**Eea1 (Early endosome antigen 1) in Mus musculus [Q8BL66] (entries 1 to 205 of 411)**

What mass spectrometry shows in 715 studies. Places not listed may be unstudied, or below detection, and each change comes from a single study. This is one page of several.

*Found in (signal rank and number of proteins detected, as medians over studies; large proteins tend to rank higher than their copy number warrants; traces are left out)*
- liver sinusoidal endothelial cells [no. 57 of 6500 (1 study)]
- cortical astrocytes [no. 130 of 6500 (1 study)]
- lymph node T cells [no. 150 of 7000 (1 study)]
- peritoneal mast cells [no. 120 of 4700 (1 study)]
- ML-1 cells [no. 160 of 7000 (1 study)]
- MH22a cells [no. 160 of 6300 (1 study)]
- N9 microglia [no. 170 of 6300 (1 study)]
- lung fibroblasts [no. 180 of 7100 (1 study)]
- liver endothelial cells [no. 140 of 4100 (1 study)]
- femur [no. 190 of 6200 (1 study)]
- thalamus [no. 240 of 8800 (1 study)]
- colon epithelium (Mus musculus with Citrobacter rodentium) [no. 210 of 6300 (1 study)]
- diaphragm [no. 210 of 6100 (1 study)]
- NSC-34 cells [no. 210 of 6300 (1 study)]
- spermatocytes [no. 230 of 7000 (1 study)]
- 4-cell embryo [no. 120 of 1700 (4 studies, 97 to 290)]
- 1-cell embryo [no. 140 of 2000 (2 studies, 120 to 160)]
- 8-cell embryo [no. 140 of 1900 (4 studies, 93 to 330)]
- germinal vesicle oocytes [no. 200 of 3800 (2 studies, 140 to 260)]
- pelvis [no. 260 of 6100 (1 study)]
- B16-F10 cells [no. 300 of 7400 (1 study)]
- dorsal root ganglion macrophages [no. 150 of 1900 (1 study)]
- 2-cell embryo [no. 150 of 1800 (2 studies)]
- forearm bone [no. 280 of 6400 (1 study)]
- metaphase II oocytes [no. 140 of 1600 (1 study)]
- calvaria [no. 240 of 4600 (1 study)]
- full-grown oocytes [no. 210 of 3200 (2 studies, 120 to 310)]
- skin fibroblasts [no. 280 of 5400 (1 study)]
- late 2-cell embryo [no. 290 of 5200 (2 studies, 270 to 300)]
- prefrontal cortex [no. 330 of 5600 (4 studies, 190 to 430)]
- late 1-cell embryo [no. 320 of 5200 (2 studies, 310 to 330)]
- LLC cells [no. 330 of 5500 (1 study)]
- peritoneal exudate cells [no. 320 of 4700 (1 study)]
- embryo head [no. 410 of 7400 (1 study)]
- B16 cells [no. 360 of 5600 (1 study)]
- aortic arch [no. 220 of 1900 (2 studies, 210 to 230)]
- glomeruli [no. 530 of 9700 (1 study)]
- morula [no. 270 of 2400 (4 studies, 87 to 450)]
- MII oocytes [no. 330 of 3800 (4 studies, 170 to 370)]
- TtT/GF cells [no. 240 of 2000 (1 study)]
- mini-oocytes [no. 440 of 6000 (1 study)]
- alveolar macrophages [no. 360 of 4000 (1 study)]
- mammary xenograft tumor (Homo sapiens with Mus musculus) [no. 520 of 8100 (1 study)]
- podocytes [no. 430 of 5500 (2 studies, 420 to 450)]
- KPK cells [no. 360 of 3700 (1 study)]
- preosteoclasts [no. 460 of 5600 (1 study)]
- KP-1 cells [no. 390 of 3600 (1 study)]
- blastocyst [no. 430 of 4200 (5 studies, 200 to 1400)]
- forebrain [no. 490 of 4700 (2 studies, 110 to 870)]
- ovary [no. 610 of 6900 (2 studies, 390 to 840)]
- colon epithelial cells [no. 560 of 5800 (4 studies, 130 to 1400)]
- oocytes [no. 330 of 2000 (9 studies, middle half 130 to 400)]
- glomerular endothelial cells [no. 480 of 4000 (1 study)]
- ventral tegmental area [no. 440 of 3200 (1 study)]
- cultured hippocampal neurons [no. 530 of 4400 (1 study)]
- Hepa 1-6 cells [no. 700 of 7800 (1 study)]
- fibroblasts [no. 660 of 6400 (2 studies, 260 to 1100)]
- reticulocytes [no. 380 of 2000 (1 study)]
- primary neurons [no. 820 of 9200 (1 study)]
- Th2 cells [no. 740 of 7200 (2 studies, 520 to 950)]
- spleen [no. 740 of 6600 (11 studies, middle half 570 to 2200)]
- oocytes and preimplantation embryos [no. 470 of 2600 (1 study)]
- E0771 cells [no. 740 of 6000 (1 study)]
- RAW264.7 cells (Mus musculus with Streptococcus suis) [no. 510 of 2800 (1 study)]
- C2C12 cells [no. 780 of 6100 (2 studies, 280 to 1300)]
- bone marrow-derived macrophages [no. 610 of 3600 (13 studies, middle half 140 to 950)]
- pericytes [no. 740 of 5000 (1 study)]
- mesangial cells [no. 620 of 3500 (1 study)]
- colonic mucus [no. 420 of 1500 (1 study)]
- lung [no. 810 of 5700 (18 studies, middle half 480 to 1700)]
- middle cerebral artery [no. 360 of 1100 (1 study)]
- kidney cortex [no. 460 of 1800 (1 study)]
- renal proximal tubule cells [no. 490 of 2000 (1 study)]
- Th17 cells [no. 740 of 4600 (2 studies, 100 to 1400)]
- activated CD4+ T cells [no. 760 of 4600 (2 studies, 710 to 800)]
- pancreas [no. 930 of 7000 (3 studies, 210 to 1700)]
- AML12 cells [no. 720 of 4100 (3 studies, 560 to 2100)]
- NIH-3T3 cells [no. 770 of 4600 (8 studies, middle half 650 to 1000)]
- alveolar type 2 cells [no. 700 of 3700 (1 study)]
- hepatoma cells [no. 1100 of 8600 (1 study)]
- cortical neurons (Mus musculus with West Nile virus) [no. 810 of 4800 (1 study)]
- spinal cord stem cell cultures [no. 840 of 4900 (1 study)]
- osteoclasts [no. 710 of 3400 (1 study)]
- peripheral nerve [no. 660 of 2900 (1 study)]
- Neuro-2a cells [no. 1000 of 6900 (3 studies, 650 to 3100)]
- macrophages [no. 900 of 5500 (2 studies, 780 to 1000)]
- lung adenocarcinoma cells [no. 910 of 5500 (1 study)]
- muscle [no. 730 of 3500 (2 studies, 660 to 790)]
- sublingual gland [no. 770 of 3900 (1 study)]
- bEnd.3 cells [no. 910 of 5300 (2 studies, 570 to 1200)]
- visceral adipose tissue [no. 1000 of 6300 (2 studies, 510 to 1500)]
- medial prefrontal cortex [no. 620 of 2400 (1 study)]
- submandibular gland [no. 790 of 3900 (1 study)]
- mast cells [no. 1000 of 6600 (1 study)]
- hepatocytes [no. 940 of 5300 (4 studies, 400 to 2100)]
- cortical cultures [no. 850 of 4200 (1 study)]
- epididymal white adipose tissue [no. 910 of 4800 (5 studies, 460 to 2500)]
- lung neutrophils [no. 840 of 4000 (2 studies, 710 to 960)]
- kidney [no. 940 of 5100 (26 studies, middle half 490 to 1500)]
- spinal cord neural stem cells [no. 970 of 5400 (1 study)]
- small mesenteric artery [no. 440 of 1100 (1 study)]
- Pfa1 cells [no. 870 of 4100 (1 study)]
- blood myeloid cells [no. 1100 of 6000 (1 study)]
- distal colon [no. 1100 of 6000 (1 study)]
- Hoxb8-derived macrophages [no. 1000 of 5100 (2 studies, 930 to 1100)]
- tendon [no. 760 of 3000 (2 studies, 330 to 1200)]
- kidney medullary cells [no. 920 of 4200 (1 study)]
- activated B cells [no. 1300 of 7800 (2 studies, 540 to 2000)]
- iKras PDAC cells [no. 1000 of 5100 (1 study)]
- heart left ventricle [no. 850 of 3500 (6 studies, 340 to 1300)]
- brain [no. 990 of 4700 (44 studies, middle half 350 to 1800)]
- Renca cells [no. 440 of 920 (1 study)]
- lung tumor [no. 1000 of 5000 (2 studies, 880 to 1200)]
- B cells [no. 1100 of 6000 (3 studies, 100 to 1500)]
- cecum [no. 940 of 4200 (1 study)]
- cerebral cortex [no. 1000 of 4800 (14 studies, middle half 470 to 1900)]
- superior mesenteric artery [no. 730 of 2400 (1 study)]
- paw skin [no. 1200 of 6900 (2 studies, 1100 to 1400)]
- intestinal crypts [no. 910 of 3800 (2 studies, 400 to 1400)]
- proximal colon [no. 1100 of 5900 (1 study)]
- midbrain [no. 1100 of 5100 (1 study)]
- leukemia stem cells [no. 1200 of 6100 (2 studies, 470 to 1900)]
- subcutaneous adipose tissue [no. 1200 of 6200 (2 studies, 780 to 1600)]
- kidney glomerulus [no. 1500 of 8800 (1 study)]
- NCU10K cells [no. 940 of 3600 (1 study)]
- MutuDC cells [no. 1300 of 6400 (1 study)]
- immortalized macrophages [no. 920 of 3400 (2 studies, 620 to 1200)]
- spinal cord macrophages [no. 1500 of 8400 (1 study)]
- bone marrow-derived dendritic cells (Mus musculus with Murine coronavirus) [no. 810 of 2600 (1 study)]
- MPC3 cells [no. 800 of 2500 (1 study)]
- cortical GFP-negative cells [no. 1000 of 3900 (2 studies, 790 to 1200)]
- gonadal white adipocytes [no. 1400 of 7600 (1 study)]
- blood progenitor cells [no. 1500 of 8300 (1 study)]
- intestine [no. 1300 of 6000 (4 studies, 630 to 2200)]
- CD8+ T cells [no. 1300 of 6800 (10 studies, middle half 770 to 2300)]
- spermatogonia [no. 1300 of 5900 (2 studies, 500 to 2000)]
- liver [no. 1100 of 4800 (82 studies, middle half 550 to 1700)]
- pancreatic islets [no. 1300 of 5900 (5 studies, 380 to 2000)]
- thoracic aorta [no. 1500 of 7900 (1 study)]
- dorsal root ganglion [no. 1500 of 7900 (3 studies, 92 to 1500)]
- spleen B cells [no. 1300 of 5900 (2 studies, 960 to 1600)]
- RAW264.7 cells [no. 1200 of 4900 (5 studies, 550 to 1900)]
- cultured microglia [no. 1400 of 7000 (1 study)]
- RIL-175 cells [no. 730 of 1900 (1 study)]
- cortical thymic epithelial cells [no. 930 of 2900 (1 study)]
- striatum [no. 1300 of 5400 (8 studies, middle half 1000 to 1400)]
- activated splenocytes [no. 1200 of 5000 (1 study)]
- heart [no. 1100 of 3800 (28 studies, middle half 500 to 2000)]
- immortalized bone marrow-derived macrophages [no. 1200 of 4400 (5 studies, 390 to 2400)]
- cortical cultures (Mus musculus with Human alphaherpesvirus 1) [no. 1100 of 4100 (1 study)]
- mammary tumor cells [no. 910 of 2700 (1 study)]
- Y1 cells [no. 1000 of 3400 (1 study)]
- abscess interface (Mus musculus with Staphylococcus aureus) [no. 830 of 2200 (1 study)]
- ileum [no. 1400 of 6100 (1 study)]
- soleus muscle [no. 1200 of 4500 (6 studies, 1100 to 1900)]
- tenocytes [no. 1400 of 6200 (1 study)]
- frontal cortex [no. 1300 of 5400 (2 studies, 1200 to 1500)]
- LM3 cells [no. 1400 of 5800 (1 study)]
- reprogrammed hepatocytes [no. 1200 of 3800 (1 study)]
- hippocampus [no. 1200 of 4300 (39 studies, middle half 870 to 1900)]
- hippocampal CA pyramidal cell layer [no. 1200 of 3800 (1 study)]
- hippocampal slice culture [no. 800 of 1800 (1 study)]
- pancreatic cancer cells [no. 1600 of 7100 (1 study)]
- peritoneal macrophages [no. 1600 of 6800 (1 study)]
- subcutaneous white adipose tissue [no. 1500 of 6100 (3 studies, 1500 to 2600)]
- nucleus pulposus [no. 1300 of 4300 (1 study)]
- circle of Willis [no. 1300 of 4000 (1 study)]
- glomerulus [no. 1400 of 5100 (4 studies, 590 to 2500)]
- J774A.1 cells [no. 1500 of 5900 (1 study)]
- embryo [no. 1500 of 5400 (2 studies, 450 to 2500)]
- cecal submucosal edema [no. 910 of 2100 (1 study)]
- mixed forebrain culture [no. 1200 of 3300 (1 study)]
- kidney abscess (Mus musculus with Staphylococcus aureus) [no. 930 of 2100 (1 study)]
- gonadal adipose tissue [no. 1600 of 6400 (1 study)]
- sciatic nerve [no. 1500 of 5500 (6 studies, 350 to 1900)]
- muscle-tendon junction [no. 1200 of 3400 (1 study)]
- testis [no. 1500 of 5500 (8 studies, middle half 1000 to 2400)]
- bone marrow-derived dendritic cells [no. 1100 of 2900 (2 studies, 780 to 1400)]
- large intestine [no. 1800 of 7300 (1 study)]
- AML cells [no. 1600 of 5600 (1 study)]
- CLU177 cells [no. 1300 of 4100 (1 study)]
- skin [no. 1100 of 2600 (4 studies, 150 to 2500)]
- MIN6 cells [no. 1600 of 5600 (2 studies, 770 to 2400)]
- small intestine [no. 1600 of 6000 (2 studies, 1400 to 1800)]
- astrocytes [no. 1800 of 6800 (2 studies, 1700 to 1800)]
- muscle stem cells [no. 1600 of 5900 (2 studies, 1100 to 2100)]
- microglia [no. 1600 of 6000 (9 studies, middle half 1100 to 2000)]
- dentate gyrus granule cell layer [no. 1300 of 3700 (1 study)]
- hypothalamus [no. 1700 of 6200 (6 studies, 420 to 2800)]
- skeletal muscle [no. 1300 of 3600 (9 studies, middle half 1000 to 2100)]
- induced regulatory T cells [no. 1300 of 3800 (1 study)]
- round spermatids [no. 1700 of 6100 (2 studies, 490 to 3000)]
- blood basophils [no. 1300 of 3700 (1 study)]
- bone marrow-derived macrophages (Mus musculus with Mycobacterium avium) [no. 1000 of 2100 (1 study)]
- C2C12 myoblasts [no. 920 of 1700 (1 study)]
- mIMCD-3 cells [no. 1600 of 5100 (2 studies, 860 to 2300)]
- retina [no. 1500 of 4600 (8 studies, middle half 740 to 2400)]
- cerebellum [no. 1700 of 5700 (8 studies, middle half 1100 to 2400)]
- heart infarct border zone [no. 1200 of 2900 (1 study)]
- type II pneumocytes [no. 910 of 1600 (1 study)]
- embryonic fibroblasts [no. 1600 of 5000 (25 studies, middle half 750 to 2100)]
- T cells [no. 1700 of 5700 (2 studies, 860 to 2600)]
- neural retina [no. 1800 of 6200 (2 studies, 860 to 2800)]
- CT26 cells [no. 1100 of 2100 (1 study)]
- BV-2 cells [no. 1800 of 6100 (4 studies, 1300 to 2400)]